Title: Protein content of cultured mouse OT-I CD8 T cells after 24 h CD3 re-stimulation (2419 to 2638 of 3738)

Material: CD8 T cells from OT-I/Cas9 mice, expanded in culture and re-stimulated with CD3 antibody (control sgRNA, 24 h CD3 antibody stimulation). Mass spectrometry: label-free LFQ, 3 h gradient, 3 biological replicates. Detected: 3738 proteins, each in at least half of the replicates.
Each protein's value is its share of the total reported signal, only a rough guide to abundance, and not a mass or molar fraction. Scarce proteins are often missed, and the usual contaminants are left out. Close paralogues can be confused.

* Adpgk; 20 ppm
* Ndufc2; 20 ppm
* Atg7; 20 ppm
* Taf10; 20 ppm
* Pdhx; 20 ppm
* Bacc1; 20 ppm
* Gnai3; 20 ppm
* Parn; 20 ppm
* Mier1; 20 ppm
* Mrpl1; 20 ppm
* Mrps12; 20 ppm
* Add3; 20 ppm
* Rbck1; 20 ppm
* Map2k4; 20 ppm
* Dis3l2; 20 ppm
* Ncbp1; 20 ppm
* Vta1; 20 ppm
* Ep300; 20 ppm
* Cst3; 20 ppm
* Gdi1; 20 ppm
* Hspbp1; 20 ppm
* Tbcd; 20 ppm
* Ppa2; 20 ppm
* Vps29; 20 ppm
* Lss; 20 ppm
* Sec23a; 20 ppm
* Slain2; 20 ppm
* Pnpt1; 20 ppm
* Atp13a1; 20 ppm
* Pnpo; 20 ppm
* Zbtb8os; 20 ppm
* Eif4ebp1; 20 ppm
* Riox1; 20 ppm
* Fxyd5; 20 ppm
* Bst2; 20 ppm
* Zcchc2; 20 ppm
* Ptpa; 20 ppm
* Dlgap5; 20 ppm
* Sco1; 20 ppm
* Ppp3cb; 19 ppm
* Cstf2t; 19 ppm
* Q9CRC3, UPF0235 protein C15orf40 homolog; 19 ppm
* Tnfrsf4; 19 ppm
* Alad; 19 ppm
* Arf5; 19 ppm
* Cmas; 19 ppm
* Knop1; 19 ppm
* Nubp2; 19 ppm
* Adar; 19 ppm
* Hexb; 19 ppm
* Acot9; 19 ppm
* D8Ertd738e; 19 ppm
* Pnkp; 19 ppm
* Pdcd4; 19 ppm
* Hpcal1/Hpca; 19 ppm
* Actr10; 19 ppm
* Clptm1; 19 ppm
* Exoc3; 19 ppm
* Aup1; 19 ppm
* Fhod1; 19 ppm
* Eif1a; 19 ppm
* Cul2; 19 ppm
* Armc10; 19 ppm
* Baz2a; 19 ppm
* Bdh1; 19 ppm
* Mecr; 19 ppm
* Polr1h; 19 ppm
* Erc1; 19 ppm
* Tmed5; 19 ppm
* Ranbp9; 19 ppm
* Cab39; 19 ppm
* Ctbp1; 19 ppm
* Plcg1; 19 ppm
* Med22; 19 ppm
* Nt5c3b; 19 ppm
* Usp47; 19 ppm
* Cdk12; 19 ppm
* Diablo; 19 ppm
* Pck2; 19 ppm
* Sdcbp; 19 ppm
* Bag5; 19 ppm
* Cmtr1; 19 ppm
* Ppp1r21; 19 ppm
* Sp3; 19 ppm
* Dhrs1; 19 ppm
* Ddx3y; 19 ppm
* Arln; 19 ppm
* Hmbs; 19 ppm
* Ciao2b; 19 ppm
* Cdk2ap1/Cdk2ap2; 19 ppm
* Sephs1; 19 ppm
* Madd; 19 ppm
* Rdh11; 19 ppm
* Myd88; 18 ppm
* Casc3; 18 ppm
* Yrdc; 18 ppm
* Plcg2; 18 ppm
* Dcaf1; 18 ppm
* Fli1; 18 ppm
* Toe1; 18 ppm
* Etv6; 18 ppm
* Eif4a2; 18 ppm
* Ints12; 18 ppm
* Morc3; 18 ppm
* Ubr2; 18 ppm
* Smarcd2; 18 ppm
* Tmem263; 18 ppm
* Triobp; 18 ppm
* Mrpl30; 18 ppm
* Mrpl19; 18 ppm
* Morf4l2; 18 ppm
* Stt3b; 18 ppm
* Arhgap26; 18 ppm
* Arrb2; 18 ppm
* Srfbp1; 18 ppm
* Usp25; 18 ppm
* Stx4; 18 ppm
* Srgap2; 18 ppm
* Pgm2; 18 ppm
* Dhodh; 18 ppm
* Ddx31; 18 ppm
* Ric8a; 18 ppm
* Scaf4; 18 ppm
* Zbtb32; 18 ppm
* Vps35; 18 ppm
* Chmp3; 18 ppm
* Cnot2; 18 ppm
* Bcl2l1; 18 ppm
* Iars2; 18 ppm
* Kdm1a; 18 ppm
* Mrps28; 18 ppm
* Lage3; 18 ppm
* Dnajc24; 18 ppm
* Cwc27; 18 ppm
* Sco2; 18 ppm
* Irf3; 18 ppm
* Myo9a; 18 ppm
* Jun; 18 ppm
* Setd7; 18 ppm
* Helb; 18 ppm
* Ccdc9; 18 ppm
* Cops2; 17 ppm
* Xrcc1; 17 ppm
* Mrpl15; 17 ppm
* Skap1; 17 ppm
* Prkaa1; 17 ppm
* Gsdmd; 17 ppm
* Mdp1; 17 ppm
* Haus1; 17 ppm
* Bbc3; 17 ppm
* Rsrc2; 17 ppm
* Chmp2b; 17 ppm
* Mrps27; 17 ppm
* Sptlc1; 17 ppm
* Parp9; 17 ppm
* Lrrc40; 17 ppm
* Nae1; 17 ppm
* Thoc5; 17 ppm
* Msto1; 17 ppm
* Kif21b; 17 ppm
* Spout1; 17 ppm
* Erlin2; 17 ppm
* Gpalpp1; 17 ppm
* Ccnd2; 17 ppm
* Ly9; 17 ppm
* Atp2b4; 17 ppm
* Pdxk; 17 ppm
* Carhsp1; 17 ppm
* Cdca8; 17 ppm
* Wdr44; 17 ppm
* Tox4; 17 ppm
* Cd5; 17 ppm
* Ncln; 17 ppm
* Cops8; 17 ppm
* Dnajc19; 17 ppm
* Uprt; 17 ppm
* Coa7; 17 ppm
* Copz1; 17 ppm
* Elp1; 17 ppm
* Rnaseh2c; 17 ppm
* Nfs1; 17 ppm
* Lamp2; 17 ppm
* E2f4; 17 ppm
* Hbs1l; 17 ppm
* Eno3; 17 ppm
* Zdhhc20; 17 ppm
* Gna13; 17 ppm
* Nr4a3; 17 ppm
* Wdr70; 17 ppm
* Elf1; 17 ppm
* Abi3; 17 ppm
* Emc3; 17 ppm
* Kbtbd11; 17 ppm
* Nsd2; 17 ppm
* Prpf38b; 17 ppm
* Arhgap25; 17 ppm
* Ethe1; 17 ppm
* Ndufb5; 17 ppm
* Hspa1a/Hspa1b; 17 ppm
* Ndc1; 17 ppm
* Pmpca; 17 ppm
* Mapkapk3; 17 ppm
* Galnt2; 17 ppm
* Dctn4; 17 ppm
* Lat; 17 ppm
* Mrpl2; 17 ppm
* Itgav; 17 ppm
* Ksr1; 17 ppm
* Dctpp1; 17 ppm
* Arhgap18; 17 ppm
* Prkca; 17 ppm
* Hic2; 17 ppm
* Nfkbib; 17 ppm
* Lad1; 17 ppm
* Custos; 17 ppm
* Sap130; 16 ppm
* Stxbp5; 16 ppm
* Uba3; 16 ppm
* Tle3; 16 ppm
* Stag2; 16 ppm